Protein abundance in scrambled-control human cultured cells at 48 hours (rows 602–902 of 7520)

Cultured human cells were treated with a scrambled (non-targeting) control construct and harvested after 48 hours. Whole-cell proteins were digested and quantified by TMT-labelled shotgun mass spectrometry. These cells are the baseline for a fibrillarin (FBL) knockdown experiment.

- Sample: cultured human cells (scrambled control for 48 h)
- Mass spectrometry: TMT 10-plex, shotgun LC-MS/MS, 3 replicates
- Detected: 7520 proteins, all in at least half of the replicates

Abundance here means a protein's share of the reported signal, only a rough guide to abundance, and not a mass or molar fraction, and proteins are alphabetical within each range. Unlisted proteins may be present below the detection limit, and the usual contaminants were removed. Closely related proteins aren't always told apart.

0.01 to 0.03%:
- AARS1 (Alanine--tRNA ligase, cytoplasmic)
- ABCF1 (ATP-binding cassette sub-family F member 1)
- ACADM (Medium-chain specific acyl-CoA dehydrogenase, mitochondrial)
- ACADVL (Very long-chain specific acyl-CoA dehydrogenase, mitochondrial)
- ACO2 (Aconitate hydratase, mitochondrial)
- ACSL4 (Long-chain-fatty-acid--CoA ligase 4)
- ACTR2 (Actin-related protein 2)
- ADAR (Double-stranded RNA-specific adenosine deaminase)
- ADGRE5 (Adhesion G protein-coupled receptor E5)
- ADK (Adenosine kinase)
- AFG3L2 (Mitochondrial inner membrane m-AAA protease component AFG3L2)
- AHCYL1 (S-adenosylhomocysteine hydrolase-like protein 1)
- AIMP1 (Aminoacyl tRNA synthase complex-interacting multifunctional protein 1)
- ALCAM (CD166 antigen)
- ALDH2 (Aldehyde dehydrogenase, mitochondrial)
- ANP32A (Acidic leucine-rich nuclear phosphoprotein 32 family member A)
- AP2A2 (AP-2 complex subunit alpha-2)
- AP2M1 (AP-2 complex subunit mu)
- AP3B1 (AP-3 complex subunit beta-1)
- APEH (Acylamino-acid-releasing enzyme)
- APEX1 (DNA repair nuclease/redox regulator APEX1)
- API5 (Apoptosis inhibitor 5)
- APLP2 (Amyloid beta precursor like protein 2)
- APMAP (Adipocyte plasma membrane-associated protein)
- ARF3 (ADP-ribosylation factor 3)
- ARF4 (ADP-ribosylation factor 4)
- ARPC1A (Actin-related protein 2/3 complex subunit 1A)
- ARPC4 (Actin-related protein 2/3 complex subunit 4)
- ARPC5 (Actin-related protein 2/3 complex subunit 5)
- ATP1B1 (Sodium/potassium-transporting ATPase subunit beta-1)
- ATP1B3 (Sodium/potassium-transporting ATPase subunit beta-3)
- ATP6V1A (V-type proton ATPase catalytic subunit A)
- ATXN2L (Ataxin-2-like protein)
- BANF1 (Barrier-to-autointegration factor)
- CAP2 (Adenylyl cyclase-associated protein 2)
- CAPNS1 (Calpain small subunit 1)
- CAPZA1 (F-actin-capping protein subunit alpha-1)
- CARS1 (Cysteine--tRNA ligase, cytoplasmic)
- CAST (Calpastatin)
- CBR1 (Carbonyl reductase [NADPH] 1)
- CCDC124 (Coiled-coil domain-containing protein 124)
- CD59 (CD59 glycoprotein)
- CD9 (CD9 antigen)
- CDK2 (Cyclin-dependent kinase 2)
- CEP170 (Centrosomal protein of 170 kDa)
- CHD4 (Chromodomain-helicase-DNA-binding protein 4)
- CLIC4 (Chloride intracellular channel protein 4)
- CNN2 (Calponin-2)
- COLGALT1 (Procollagen galactosyltransferase 1)
- CPNE1 (Copine-1)
- CTPS1 (CTP synthase 1)
- CUL1 (Cullin-1)
- CUL4A (Cullin-4A)
- DCTN2 (Dynactin subunit 2)
- DDOST (Dolichyl-diphosphooligosaccharide--protein glycosyltransferase 48 kDa subunit)
- DLAT (Dihydrolipoyllysine-residue acetyltransferase component of pyruvate dehydrogenase complex, mitochondrial)
- DLST (Dihydrolipoyllysine-residue succinyltransferase component of 2-oxoglutarate dehydrogenase complex, mitochondrial)
- DNAJA2 (DnaJ homolog subfamily A member 2)
- DNAJB1 (DnaJ homolog subfamily B member 1)
- DNM1 (Dynamin-1)
- DNM1L (Dynamin-1-like protein)
- DNMT1 (DNA (cytosine-5)-methyltransferase 1)
- DSP (Desmoplakin)
- DTYMK (Thymidylate kinase)
- EEA1 (Early endosome antigen 1)
- EGFR (Epidermal growth factor receptor)
- EHD2 (EH domain-containing protein 2)
- EHD3 (EH domain-containing protein 3)
- EIF3D (Eukaryotic translation initiation factor 3 subunit D)
- EIF3F (Eukaryotic translation initiation factor 3 subunit F)
- EIF3G (Eukaryotic translation initiation factor 3 subunit G)
- EIF3H (Eukaryotic translation initiation factor 3 subunit H)
- EIF3M (Eukaryotic translation initiation factor 3 subunit M)
- EIF6 (Eukaryotic translation initiation factor 6)
- ENO2 (Gamma-enolase)
- ERO1A (ERO1-like protein alpha)
- ESYT1 (Extended synaptotagmin-1)
- FABP5 (Fatty acid-binding protein 5)
- FEN1 (Flap endonuclease 1)
- FERMT2 (Fermitin family homolog 2)
- FKBP4 (Peptidyl-prolyl cis-trans isomerase FKBP4)
- FTL (Ferritin light chain)
- FXR1 (RNA-binding protein FXR1)
- FXR2 (RNA-binding protein FXR2)
- GBE1 (1,4-alpha-glucan-branching enzyme)
- GFPT1 (Glutamine--fructose-6-phosphate aminotransferase [isomerizing] 1)
- GLOD4 (Glyoxalase domain-containing protein 4)
- GLRX3 (Glutaredoxin-3)
- GMPS (GMP synthase [glutamine-hydrolyzing])
- GNB2 (Guanine nucleotide-binding protein G(I)/G(S)/G(T) subunit beta-2)
- GNB4 (Guanine nucleotide-binding protein subunit beta-4)
- GNL2 (Nucleolar GTP-binding protein 2)
- GNPDA1 (Glucosamine-6-phosphate deaminase 1)
- GOT1 (Aspartate aminotransferase, cytoplasmic)
- GSPT2 (Eukaryotic peptide chain release factor GTP-binding subunit ERF3B)
- GSTM3 (Glutathione S-transferase Mu 3)
- GSTP1 (Glutathione S-transferase P)
- GTPBP4 (GTP-binding protein 4)
- HADHB (Trifunctional enzyme subunit beta, mitochondrial)
- HDAC1 (Histone deacetylase 1)
- HDAC2 (Histone deacetylase 2)
- HDLBP (Vigilin)
- HGS (Hepatocyte growth factor-regulated tyrosine kinase substrate)
- HLA-A (HLA class I histocompatibility antigen, A alpha chain)
- HM13 (Signal peptide peptidase)
- HMGN4 (High mobility group nucleosome-binding domain-containing protein 4)
- HMOX2 (Heme oxygenase 2)
- HNRNPA0 (Heterogeneous nuclear ribonucleoprotein A0)
- HNRNPCL1 (Heterogeneous nuclear ribonucleoprotein C-like 1)
- HNRNPF (Heterogeneous nuclear ribonucleoprotein F)
- HNRNPH2 (Heterogeneous nuclear ribonucleoprotein H2)
- HNRNPUL1 (Heterogeneous nuclear ribonucleoprotein U-like protein 1)
- HPCAL1 (Hippocalcin-like protein 1)
- HSD17B11 (Estradiol 17-beta-dehydrogenase 11)
- HSD17B12 (Very-long-chain 3-oxoacyl-CoA reductase)
- IDE (Insulin-degrading enzyme)
- IDH1 (Isocitrate dehydrogenase [NADP] cytoplasmic)
- ILK (Scaffold protein ILK)
- IMPDH1 (Inosine-5'-monophosphate dehydrogenase 1)
- ITGA3 (Integrin alpha-3)
- ITGA6 (Integrin alpha-6)
- ITPR3 (Inositol 1,4,5-trisphosphate-gated calcium channel ITPR3)
- KLC2 (Kinesin light chain 2)
- KPNA2 (Importin subunit alpha-1)
- LARP1 (La-related protein 1)
- LBR (Delta(14)-sterol reductase LBR)
- LETM1 (Mitochondrial proton/calcium exchanger protein)
- LMAN1 (Protein ERGIC-53)
- LUC7L (Putative RNA-binding protein Luc7-like 1)
- MAGED2 (Melanoma-associated antigen D2)
- MAP1S (Microtubule-associated protein 1S)
- MAPK1 (Mitogen-activated protein kinase 1)
- METAP2 (Methionine aminopeptidase 2)
- MIF (Macrophage migration inhibitory factor)
- MT1A (Metallothionein-1A)
- MYBBP1A (Myb-binding protein 1A)
- MYO6 (Unconventional myosin-VI)
- NASP (Nuclear autoantigenic sperm protein)
- NDUFS1 (NADH-ubiquinone oxidoreductase 75 kDa subunit, mitochondrial)
- NIT2 (Omega-amidase NIT2)
- NOP56 (Nucleolar protein 56)
- NPEPPS (Puromycin-sensitive aminopeptidase)
- NSF (Vesicle-fusing ATPase)
- NSUN2 (RNA cytosine C(5)-methyltransferase NSUN2)
- NT5E (5'-nucleotidase)
- NUDCD1 (NudC domain-containing protein 1)
- NUP155 (Nuclear pore complex protein Nup155)
- NUP93 (Nuclear pore complex protein Nup93)
- OGDH (2-oxoglutarate dehydrogenase complex component E1)
- PACSIN2 (Protein kinase C and casein kinase substrate in neurons protein 2)
- PAFAH1B1 (Platelet-activating factor acetylhydrolase IB subunit beta)
- PAK2 (Serine/threonine-protein kinase PAK 2)
- PALM2AKAP2 (PALM2-AKAP2 fusion protein)
- PAPSS2 (Bifunctional 3'-phosphoadenosine 5'-phosphosulfate synthase 2)
- PCBP3 (Poly(rC)-binding protein 3)
- PDHA1 (Pyruvate dehydrogenase E1 component subunit alpha, somatic form, mitochondrial)
- PDLIM5 (PDZ and LIM domain protein 5)
- PGK2 (Phosphoglycerate kinase 2)
- PGM3 (Phosphoacetylglucosamine mutase)
- PITRM1 (Presequence protease, mitochondrial)
- PNP (Purine nucleoside phosphorylase)
- PPIF (Peptidyl-prolyl cis-trans isomerase F, mitochondrial)
- PPP1CA (Serine/threonine-protein phosphatase PP1-alpha catalytic subunit)
- PPP1R12A (Protein phosphatase 1 regulatory subunit 12A)
- PPP2CB (Serine/threonine-protein phosphatase 2A catalytic subunit beta isoform)
- PPP2R1B (Serine/threonine-protein phosphatase 2A 65 kDa regulatory subunit A beta isoform)
- PPP5C (Serine/threonine-protein phosphatase 5)
- PRKACA (cAMP-dependent protein kinase catalytic subunit alpha)
- PRKACB (cAMP-dependent protein kinase catalytic subunit beta)
- PRMT5 (Protein arginine N-methyltransferase 5)
- PRPF19 (Pre-mRNA-processing factor 19)
- PRPF6 (Pre-mRNA-processing factor 6)
- PRPS1 (Ribose-phosphate pyrophosphokinase 1)
- PRRC2C (Protein PRRC2C)
- PSAT1 (Phosphoserine aminotransferase)
- PSMA2 (Proteasome subunit alpha type-2)
- PSMD12 (26S proteasome non-ATPase regulatory subunit 12)
- PSMD6 (26S proteasome non-ATPase regulatory subunit 6)
- PSPC1 (Paraspeckle component 1)
- PTBP3 (Polypyrimidine tract-binding protein 3)
- PTPN11 (Tyrosine-protein phosphatase non-receptor type 11)
- PUF60 (Poly(U)-binding-splicing factor PUF60)
- RAB12 (Ras-related protein Rab-12)
- RAB30 (Ras-related protein Rab-30)
- RAB33B (Ras-related protein Rab-33B)
- RAB39A (Ras-related protein Rab-39A)
- RAB3A (Ras-related protein Rab-3A)
- RAB3D (Ras-related protein Rab-3D)
- RAB3GAP2 (Rab3 GTPase-activating protein non-catalytic subunit)
- RAB43 (Ras-related protein Rab-43)
- RAB4A (Ras-related protein Rab-4A)
- RAB4B (Ras-related protein Rab-4B)
- RAB5C (Ras-related protein Rab-5C)
- RAC2 (Ras-related C3 botulinum toxin substrate 2)
- RAD50 (DNA repair protein RAD50)
- RALY (RNA-binding protein Raly)
- RANBP1 (Ran-specific GTPase-activating protein)
- RANGAP1 (Ran GTPase-activating protein 1)
- RBBP7 (Histone-binding protein RBBP7)
- RBM14 (RNA-binding protein 14)
- RBM39 (RNA-binding protein 39)
- RCC2 (Protein RCC2)
- RGPD3 (RanBP2-like and GRIP domain-containing protein 3)
- RHEB (GTP-binding protein Rheb)
- RHOC (Rho-related GTP-binding protein RhoC)
- RO60 (RNA-binding protein RO60)
- RPL18 (Large ribosomal subunit protein eL18)
- RPL29 (Large ribosomal subunit protein eL29)
- RPL30 (Large ribosomal subunit protein eL30)
- RPL36 (Large ribosomal subunit protein eL36)
- RPL36A (Large ribosomal subunit protein eL42)
- RPL36AL (Ribosomal protein eL42-like)
- RPL9 (Large ribosomal subunit protein uL6)
- RPS17 (Small ribosomal subunit protein eS17)
- RPS20 (Small ribosomal subunit protein uS10)
- RPS21 (Small ribosomal subunit protein eS21)
- RPS24 (Small ribosomal subunit protein eS24)
- RPS27 (Small ribosomal subunit protein eS27)
- RPS4Y1 (Small ribosomal subunit protein eS4, Y isoform 1)
- RRM1 (Ribonucleoside-diphosphate reductase large subunit)
- RRP12 (RRP12-like protein)
- RSL1D1 (Ribosomal L1 domain-containing protein 1)
- RUVBL2 (RuvB-like 2)
- S100A11 (Protein S100-A11)
- S100A13 (Protein S100-A13)
- SACM1L (Phosphatidylinositol-3-phosphatase SAC1)
- SAFB (Scaffold attachment factor B1)
- SAFB2 (Scaffold attachment factor B2)
- SAMM50 (Sorting and assembly machinery component 50 homolog)
- SBDS (Ribosome maturation protein SBDS)
- SDCBP (Syntenin-1)
- SDHA (Succinate dehydrogenase [ubiquinone] flavoprotein subunit, mitochondrial)
- SEC16A (Protein transport protein Sec16A)
- SEC24C (Protein transport protein Sec24C)
- SEPTIN2 (Septin-2)
- SEPTIN7 (Septin-7)
- SEPTIN9 (Septin-9)
- SERPINB6 (Serpin B6)
- SET (Protein SET)
- SF3B1 (Splicing factor 3B subunit 1)
- SF3B2 (Splicing factor 3B subunit 2)
- SF3B3 (Splicing factor 3B subunit 3)
- SH3GL1 (Endophilin-A2)
- SLK (STE20-like serine/threonine-protein kinase)
- SMARCA5 (SWI/SNF-related matrix-associated actin-dependent regulator of chromatin subfamily A member 5)
- SMC1A (Structural maintenance of chromosomes protein 1A)
- SMC3 (Structural maintenance of chromosomes protein 3)
- SMC4 (Structural maintenance of chromosomes protein 4)
- SMS (Spermine synthase)
- SNRNP70 (U1 small nuclear ribonucleoprotein 70 kDa)
- SNRPD2 (Small nuclear ribonucleoprotein Sm D2)
- SNX2 (Sorting nexin-2)
- SNX6 (Sorting nexin-6)
- SPTBN2 (Spectrin beta chain, non-erythrocytic 2)
- SRP54 (Signal recognition particle subunit SRP54)
- SRP68 (Signal recognition particle subunit SRP68)
- SRP72 (Signal recognition particle subunit SRP72)
- SRRT (Serrate RNA effector molecule homolog)
- SRSF1 (Serine/arginine-rich splicing factor 1)
- SRSF2 (Serine/arginine-rich splicing factor 2)
- SRSF4 (Serine/arginine-rich splicing factor 4)
- SRSF7 (Serine/arginine-rich splicing factor 7)
- SSB (Lupus La protein)
- STK10 (Serine/threonine-protein kinase 10)
- STRAP (Serine-threonine kinase receptor-associated protein)
- STT3A (Dolichyl-diphosphooligosaccharide--protein glycosyltransferase subunit STT3A)
- STT3B (Dolichyl-diphosphooligosaccharide--protein glycosyltransferase subunit STT3B)
- SUCLG2 (Succinate--CoA ligase [GDP-forming] subunit beta, mitochondrial)
- SWAP70 (Switch-associated protein 70)
- TAX1BP1 (Tax1-binding protein 1)
- TBCA (Tubulin-specific chaperone A)
- TECR (Very-long-chain enoyl-CoA reductase)
- TFAM (Transcription factor A, mitochondrial)
- TGM2 (Protein-glutamine gamma-glutamyltransferase 2)
- TMPO (Lamina-associated polypeptide 2, isoform alpha)
- TOMM34 (Mitochondrial import receptor subunit TOM34)
- TOP2B (DNA topoisomerase 2-beta)
- TPD52L2 (Tumor protein D54)
- TPP2 (Tripeptidyl-peptidase 2)
- TRIM25 (E3 ubiquitin/ISG15 ligase TRIM25)
- TRIP10 (Cdc42-interacting protein 4)
- TXNRD1 (Thioredoxin reductase 1, cytoplasmic)
- U2AF2 (Splicing factor U2AF 65 kDa subunit)
- UAP1 (UDP-N-acetylhexosamine pyrophosphorylase)
- UBAP2L (Ubiquitin-associated protein 2-like)
- UBE2L3 (Ubiquitin-conjugating enzyme E2 L3)
- UBE2M (NEDD8-conjugating enzyme Ubc12)
- UBE2V2 (Ubiquitin-conjugating enzyme E2 variant 2)
- UNC45A (Protein unc-45 homolog A)
- UQCRC2 (Cytochrome b-c1 complex subunit 2, mitochondrial)
- USO1 (General vesicular transport factor p115)
- USP9X (Ubiquitin carboxyl-terminal hydrolase 9X)
- UTRN (Utrophin)
- VBP1 (Prefoldin subunit 3)
- VPS35 (Vacuolar protein sorting-associated protein 35)
- WARS1 (Tryptophan--tRNA ligase, cytoplasmic)
- XRN2 (5'-3' exoribonuclease 2)
- YBX1 (Y-box-binding protein 1)
- YBX3 (Y-box-binding protein 3)
- ZMPSTE24 (CAAX prenyl protease 1 homolog)
- ZNF185 (Zinc finger protein 185)